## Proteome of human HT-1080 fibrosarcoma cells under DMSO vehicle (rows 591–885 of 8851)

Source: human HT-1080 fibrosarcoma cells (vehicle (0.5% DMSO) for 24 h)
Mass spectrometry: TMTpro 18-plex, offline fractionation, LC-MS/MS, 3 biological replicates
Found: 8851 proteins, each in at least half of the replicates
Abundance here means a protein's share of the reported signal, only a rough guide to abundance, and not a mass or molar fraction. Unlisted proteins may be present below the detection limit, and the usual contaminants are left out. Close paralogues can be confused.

rank	gene_name	name	amount (ppm)
591	ARPC3	Actin-related protein 2/3 complex subunit 3	350
592	CORO1B	Coronin-1B	350
593	UBE2L3	Ubiquitin-conjugating enzyme E2 L3	350
594	LAMC1	Laminin subunit gamma-1	350
595	AKAP12	A-kinase anchor protein 12	350
596	CDV3	Protein CDV3 homolog	340
597	ACTR2	Actin-related protein 2	340
598	TMX3	Protein disulfide-isomerase TMX3	340
599	RPL23	Large ribosomal subunit protein uL14	340
600	DLST	Dihydrolipoyllysine-residue succinyltransferase component of 2-oxoglutarate dehydrogenase complex, mitochondrial	340
601	M6PR	Cation-dependent mannose-6-phosphate receptor	340
602	NIBAN2	Protein Niban 2	340
603	GSS	Glutathione synthetase	340
604	TCOF1	Isoform of Q13428, Treacle ribosome biogenesis factor 1	340
605	BMS1	Ribosome biogenesis protein BMS1 homolog	340
606	ABCF1	Isoform of Q8NE71, ATP binding cassette subfamily F member 1	340
607	GALNT2	Polypeptide N-acetylgalactosaminyltransferase 2	340
608	CKAP5	Cytoskeleton-associated protein 5	340
609	PLIN3	Perilipin-3	340
610	GSPT1	Eukaryotic peptide chain release factor GTP-binding subunit ERF3A	340
611	CYFIP1	Cytoplasmic FMR1-interacting protein 1	340
612	ATP1B3	Sodium/potassium-transporting ATPase subunit beta-3	340
613	CLIC4	Chloride intracellular channel protein 4	340
614	GLUD1	Glutamate dehydrogenase 1, mitochondrial	340
615	SNRPD2	Small nuclear ribonucleoprotein Sm D2	340
616	BSG	Basigin	340
617	DCTN1	Isoform of Q14203, Dynactin subunit 1	330
618	PDAP1	28 kDa heat- and acid-stable phosphoprotein	330
619	THOP1	Thimet oligopeptidase	330
620	PSME3	Proteasome activator complex subunit 3	330
621	TOMM34	Mitochondrial import receptor subunit TOM34	330
622	TXLNA	Alpha-taxilin	330
623	XRN2	5'-3' exoribonuclease 2	330
624	PDLIM7	PDZ and LIM domain protein 7	330
625	UMPS	Uridine 5'-monophosphate synthase	330
626	RPS21	Small ribosomal subunit protein eS21	330
627	HPCAL1	Hippocalcin-like protein 1	330
628	NAT10	RNA cytidine acetyltransferase	330
629	SMS	Spermine synthase	330
630	FUBP3	Far upstream element-binding protein 3	330
631	PNP	Purine nucleoside phosphorylase	330
632	COX5A	Cytochrome c oxidase subunit 5A, mitochondrial	330
633	TRIP13	Pachytene checkpoint protein 2 homolog	330
634	PRMT5	Protein arginine N-methyltransferase 5	330
635	EEF1E1	Eukaryotic translation elongation factor 1 epsilon-1	320
636	DIAPH1	Protein diaphanous homolog 1	320
637	ALDH9A1	4-trimethylaminobutyraldehyde dehydrogenase	320
638	PSMC6	Isoform of P62333, Proteasome 26S subunit, ATPase 6	320
639	TCERG1	Isoform of O14776, Transcription elongation regulator 1	320
640	ATP5PD	ATP synthase peripheral stalk subunit d, mitochondrial	320
641	ST13	Hsc70-interacting protein	320
642	DNAJB1	DnaJ homolog subfamily B member 1	320
643	RAB2A	Ras-related protein Rab-2A	320
644	AGPS	Alkyldihydroxyacetonephosphate synthase, peroxisomal	320
645	TRIM25	E3 ubiquitin/ISG15 ligase TRIM25	320
646	RPL36	Large ribosomal subunit protein eL36	320
647	PDIA6	Protein disulfide-isomerase A6	320
648	TUBA4A	Tubulin alpha-4A chain	320
649	SNRNP40	U5 small nuclear ribonucleoprotein 40 kDa protein	320
650	PSMD7	26S proteasome non-ATPase regulatory subunit 7	320
651	TMEM43	Transmembrane protein 43	320
652	ZNF622	Cytoplasmic 60S subunit biogenesis factor ZNF622	320
653	LTA4H	Leukotriene A-4 hydrolase	320
654	RALY	RNA-binding protein Raly	320
655	ERH	Enhancer of rudimentary homolog	320
656	EGFR	Epidermal growth factor receptor	320
657	TMED7	Transmembrane emp24 domain-containing protein 7	320
658	RAB14	Ras-related protein Rab-14	320
659	HNRNPA0	Heterogeneous nuclear ribonucleoprotein A0	320
660	TPD52L2	Tumor protein D54	310
661	MYO1B	Unconventional myosin-Ib	310
662	RTRAF	RNA transcription, translation and transport factor protein	310
663	LAP3	Cytosol aminopeptidase	310
664	MRTO4	mRNA turnover protein 4 homolog	310
665	MIA3	Transport and Golgi organization protein 1 homolog	310
666	HEXA	Isoform of P06865, Beta-hexosaminidase	310
667	ALDH7A1	Alpha-aminoadipic semialdehyde dehydrogenase	310
668	MYH10	Myosin-10	310
669	MSH6	Isoform of P52701, DNA mismatch repair protein	310
670	ACO1	Cytoplasmic aconitate hydratase	310
671	SNRPB2	U2 small nuclear ribonucleoprotein B''	310
672	G3BP1	Ras GTPase-activating protein-binding protein 1	310
673	PALM2AKAP2	PALM2-AKAP2 fusion protein	310
674	TXNL1	Thioredoxin-like protein 1	310
675	NCBP1	Nuclear cap-binding protein subunit 1	310
676	RPL14	Large ribosomal subunit protein eL14	310
677	ERP44	Endoplasmic reticulum resident protein 44	310
678	FTSJ3	pre-rRNA 2'-O-ribose RNA methyltransferase FTSJ3	310
679	CTPS1	CTP synthase 1	310
680	DDT	D-dopachrome decarboxylase	310
681	FLII	Protein flightless-1 homolog	310
682	FHL1	Four and a half LIM domains protein 1	310
683	EIF2B1	Translation initiation factor eIF2B subunit alpha	310
684	SMCHD1	Structural maintenance of chromosomes flexible hinge domain-containing protein 1	300
685	SUCLG2	Succinate--CoA ligase [GDP-forming] subunit beta, mitochondrial	300
686	SLC25A13	Electrogenic aspartate/glutamate antiporter SLC25A13, mitochondrial	300
687	ESYT1	Extended synaptotagmin-1	300
688	PITRM1	Presequence protease, mitochondrial	300
689	DNAJC7	Isoform of Q99615, DnaJ heat shock protein family (Hsp40) member C7	300
690	RAD50	DNA repair protein RAD50	300
691	IDH3A	Isocitrate dehydrogenase [NAD] subunit alpha, mitochondrial	300
692	TUBB3	Tubulin beta-3 chain	300
693	ASCC3	Activating signal cointegrator 1 complex subunit 3	300
694	USP14	Ubiquitin carboxyl-terminal hydrolase 14	300
695	ANXA4	Annexin A4	300
696	SEC23IP	SEC23-interacting protein	300
697	PSPC1	Paraspeckle component 1	300
698	DCTN2	Dynactin subunit 2	300
699	UBE2M	NEDD8-conjugating enzyme Ubc12	300
700	PSMB5	Proteasome subunit beta type-5	300
701	ZFR	Zinc finger RNA-binding protein	300
702	PNPT1	Polyribonucleotide nucleotidyltransferase 1, mitochondrial	300
703	ALDH18A1	Delta-1-pyrroline-5-carboxylate synthase	300
704	SEC31A	Isoform of O94979, SEC31 homolog A, COPII coat complex component	300
705	SF3A3	Splicing factor 3A subunit 3	300
706	SERBP1	SERPINE1 mRNA-binding protein 1	300
707	PAK2	Serine/threonine-protein kinase PAK 2	300
708	ACSL3	Fatty acid CoA ligase Acsl3	300
709	HADH	Isoform of Q16836, Hydroxyacyl-CoA dehydrogenase	300
710	NOP2	28S rRNA (cytosine(4447)-C(5))-methyltransferase	300
711	DKC1	H/ACA ribonucleoprotein complex subunit DKC1	290
712	APEX1	DNA repair nuclease/redox regulator APEX1	290
713	SYMPK	Symplekin	290
714	EIF3H	Isoform of O15372, Eukaryotic translation initiation factor 3 subunit H	290
715	SLC25A5	ADP/ATP translocase 2	290
716	FMNL1	Formin-like protein 1	290
717	MAPRE1	Microtubule-associated protein RP/EB family member 1	290
718	PSMA3	Proteasome subunit alpha type-3	290
719	PLOD3	Multifunctional procollagen lysine hydroxylase and glycosyltransferase LH3	290
720	KHDRBS1	KH domain-containing, RNA-binding, signal transduction-associated protein 1	290
721	RPA1	Replication protein A 70 kDa DNA-binding subunit	290
722	YLPM1	YLP motif-containing protein 1	290
723	DNM2	Dynamin-2	290
724	NUCB1	Nucleobindin-1	290
725	KRR1	KRR1 small subunit processome component homolog	290
726	SEPTIN9	Septin-9	290
727	ETFB	Electron transfer flavoprotein subunit beta	290
728	NOMO1	Isoform of Q15155, Nodal modulator 1	290
729	PTPN11	Tyrosine-protein phosphatase non-receptor type 11	290
730	ACO2	Aconitate hydratase, mitochondrial	290
731	OXSR1	Serine/threonine-protein kinase OSR1	290
732	VBP1	Prefoldin subunit 3	290
733	GTF2F2	General transcription factor IIF subunit 2	290
734	RB1	Retinoblastoma-associated protein	290
735	NSFL1C	NSFL1 cofactor p47	290
736	TSFM	Elongation factor Ts, mitochondrial	290
737	SAR1A	Small COPII coat GTPase SAR1A	290
738	ANXA7	Annexin A7	290
739	MBNL1	Isoform of Q9NR56, Muscleblind like splicing regulator 1	290
740	ARGLU1	Arginine and glutamate-rich protein 1	290
741	SUPT6H	Transcription elongation factor SPT6	290
742	SRP68	Signal recognition particle subunit SRP68	290
743	CDK12	Cyclin-dependent kinase 12	290
744	RPL19	Isoform of P84098, Ribosomal protein L19	290
745	UTRN	Utrophin	280
746	UBA6	Ubiquitin-like modifier-activating enzyme 6	280
747	ECE1	Isoform of P42892, Endothelin converting enzyme 1	280
748	EHD4	EH domain-containing protein 4	280
749	NQO1	NAD(P)H dehydrogenase [quinone] 1	280
750	MT-CO2	Cytochrome c oxidase subunit 2	280
751	CTR9	RNA polymerase-associated protein CTR9 homolog	280
752	MCAM	Cell surface glycoprotein MUC18	280
753	PPA1	Inorganic pyrophosphatase	280
754	SRSF7	Serine/arginine-rich splicing factor 7	280
755	ANXA11	Annexin A11	280
756	ANLN	Anillin	280
757	PPFIBP1	Liprin-beta-1	280
758	DOCK7	Dedicator of cytokinesis protein 7	280
759	HMGB1	High mobility group protein B1	280
760	WDR43	WD repeat-containing protein 43	280
761	NUP98	Nuclear pore complex protein Nup98-Nup96	280
762	GTPBP4	GTP-binding protein 4	280
763	WDR36	WD repeat-containing protein 36	280
764	DNAJC8	DnaJ homolog subfamily C member 8	280
765	SLC25A24	Mitochondrial adenyl nucleotide antiporter SLC25A24	280
766	PLAA	Phospholipase A-2-activating protein	280
767	DSTN	Destrin	280
768	PITPNB	Phosphatidylinositol transfer protein beta isoform	280
769	ATP6V1A	V-type proton ATPase catalytic subunit A	280
770	IGF2BP3	Insulin-like growth factor 2 mRNA-binding protein 3	280
771	RPS24	Small ribosomal subunit protein eS24	280
772	ITGB5	Integrin beta-5	270
773	MAGOH	Protein mago nashi homolog	270
774	RPF2	Ribosome production factor 2 homolog	270
775	TLN2	Talin-2	270
776	EIF2S2	Eukaryotic translation initiation factor 2 subunit 2	270
777	ACOT9	Acyl-coenzyme A thioesterase 9, mitochondrial	270
778	SBDS	Ribosome maturation protein SBDS	270
779	GGH	Gamma-glutamyl hydrolase	270
780	ZYX	Zyxin	270
781	RAB13	Ras-related protein Rab-13	270
782	TMEM33	Transmembrane protein 33	270
783	RNMT	mRNA cap guanine-N(7) methyltransferase	270
784	COPS4	COP9 signalosome complex subunit 4	270
785	NPC1	NPC intracellular cholesterol transporter 1	270
786	ADSS2	Adenylosuccinate synthetase isozyme 2	270
787	SEC61A1	Isoform of P61619, SEC61 translocon subunit alpha 1	270
788	PPP2CB	Serine/threonine-protein phosphatase 2A catalytic subunit beta isoform	270
789	MSH2	DNA mismatch repair protein Msh2	270
790	MAGEB2	Melanoma-associated antigen B2	270
791	MPRIP	Isoform of Q6WCQ1, Myosin phosphatase Rho interacting protein	270
792	AP1G1	AP-1 complex subunit gamma-1	270
793	SRP54	Signal recognition particle subunit SRP54	270
794	POLR2B	DNA-directed RNA polymerase II subunit RPB2	270
795	DDX27	Probable ATP-dependent RNA helicase DDX27	270
796	TRIO	Triple functional domain protein	270
797	XPO7	Exportin-7	270
798	UFL1	E3 UFM1-protein ligase 1	270
799	RPL37A	Large ribosomal subunit protein eL43	270
800	CDC5L	Cell division cycle 5-like protein	270
801	EXOSC10	Exosome complex component 10	270
802	PPID	Peptidyl-prolyl cis-trans isomerase D	270
803	LYAR	Cell growth-regulating nucleolar protein	270
804	COTL1	Coactosin-like protein	270
805	RPL28	Large ribosomal subunit protein eL28	270
806	TWF1	Twinfilin-1	270
807	PSMB6	Proteasome subunit beta type-6	270
808	VASP	Vasodilator-stimulated phosphoprotein	270
809	ANXA3	Annexin A3	270
810	PRDX2	Peroxiredoxin-2	270
811	TMX1	Thioredoxin-related transmembrane protein 1	270
812	PRKCA	Protein kinase C alpha type	270
813	SEC13	Protein SEC13 homolog	270
814	ARHGDIB	Rho GDP-dissociation inhibitor 2	270
815	PSMA2	Proteasome subunit alpha type-2	270
816	ACADM	Isoform of P11310, Medium-chain specific acyl-CoA dehydrogenase, mitochondrial	270
817	RTCB	RNA-splicing ligase RtcB homolog	260
818	NUDT21	Cleavage and polyadenylation specificity factor subunit 5	260
819	UTP14A	U3 small nucleolar RNA-associated protein 14 homolog A	260
820	MAP4K4	Isoform of O95819, Mitogen-activated protein kinase kinase kinase kinase 4	260
821	PPM1G	Protein phosphatase 1G	260
822	MAT2A	S-adenosylmethionine synthase isoform type-2	260
823	ARHGAP1	Rho GTPase-activating protein 1	260
824	UBE2N	Ubiquitin-conjugating enzyme E2 N	260
825	FHL2	Four and a half LIM domains protein 2	260
826	SLC2A1	Solute carrier family 2, facilitated glucose transporter member 1	260
827	NDUFA8	NADH dehydrogenase [ubiquinone] 1 alpha subcomplex subunit 8	260
828	TPT1	Isoform of P13693, Tumor protein, translationally-controlled 1	260
829	BRIX1	Ribosome biogenesis protein BRX1 homolog	260
830	SNU13	NHP2-like protein 1	260
831	DDX42	ATP-dependent RNA helicase DDX42	260
832	UGP2	Isoform of Q16851, UTP--glucose-1-phosphate uridylyltransferase	260
833	PPP2R2A	Serine/threonine-protein phosphatase 2A 55 kDa regulatory subunit B alpha isoform	260
834	UTP15	U3 small nucleolar RNA-associated protein 15 homolog	260
835	MMP14	Matrix metalloproteinase-14	260
836	PFDN6	Prefoldin subunit 6	260
837	TBL1XR1	F-box-like/WD repeat-containing protein TBL1XR1	260
838	PDCD5	Programmed cell death protein 5	260
839	DYNC1LI1	Cytoplasmic dynein 1 light intermediate chain 1	260
840	CAT	Catalase	260
841	POP1	Ribonucleases P/MRP protein subunit POP1	260
842	BASP1	Brain acid soluble protein 1	260
843	SPTBN2	Spectrin beta chain, non-erythrocytic 2	260
844	ITGA5	Integrin alpha-5	250
845	LMAN1	Protein ERGIC-53	250
846	TMOD3	Tropomodulin-3	250
847	POLR2A	Isoform of P24928, DNA-directed RNA polymerase subunit	250
848	USP9X	Ubiquitin carboxyl-terminal hydrolase 9X	250
849	RPL22	Large ribosomal subunit protein eL22	250
850	NMD3	60S ribosomal export protein NMD3	250
851	KPNA2	Importin subunit alpha-1	250
852	SLC16A3	Monocarboxylate transporter 4	250
853	UTP20	Small subunit processome component 20 homolog	250
854	TRIP11	Thyroid receptor-interacting protein 11	250
855	HCFC1	Isoform of P51610, Host cell factor C1	250
856	STAT1	Signal transducer and activator of transcription 1-alpha/beta	250
857	STK24	Isoform of Q9Y6E0, Serine/threonine kinase 24	250
858	TNKS1BP1	182 kDa tankyrase-1-binding protein	250
859	MICAL2	[F-actin]-monooxygenase MICAL2	250
860	BAZ1B	Tyrosine-protein kinase BAZ1B	250
861	AP2B1	AP-2 complex subunit beta	250
862	SF3A2	Splicing factor 3A subunit 2	250
863	LUZP1	Leucine zipper protein 1	250
864	NUP133	Nuclear pore complex protein Nup133	250
865	CD151	CD151 antigen	250
866	THOC2	THO complex subunit 2	250
867	LBR	Delta(14)-sterol reductase LBR	250
868	PEPD	Isoform of P12955, Peptidase D	250
869	METAP2	Methionine aminopeptidase 2	250
870	GOLGA3	Golgin subfamily A member 3	250
871	TCEA1	Isoform of P23193, Transcription elongation factor	250
872	GTF3C1	General transcription factor 3C polypeptide 1	250
873	UQCRB	Cytochrome b-c1 complex subunit 7	250
874	PFN2	Isoform of P35080, Profilin	250
875	CYB5R3	NADH-cytochrome b5 reductase 3	250
876	U2SURP	U2 snRNP-associated SURP motif-containing protein	250
877	RBM28	RNA-binding protein 28	250
878	UBAP2L	Ubiquitin-associated protein 2-like	240
879	PSMB1	Proteasome subunit beta type-1	240
880	TUBB6	Tubulin beta-6 chain	240
881	UACA	Uveal autoantigen with coiled-coil domains and ankyrin repeats	240
882	EDF1	Endothelial differentiation-related factor 1	240
883	PPP1R7	Protein phosphatase 1 regulatory subunit 7	240
884	LRPAP1	Alpha-2-macroglobulin receptor-associated protein	240
885	SLC1A5	Neutral amino acid transporter B(0)	240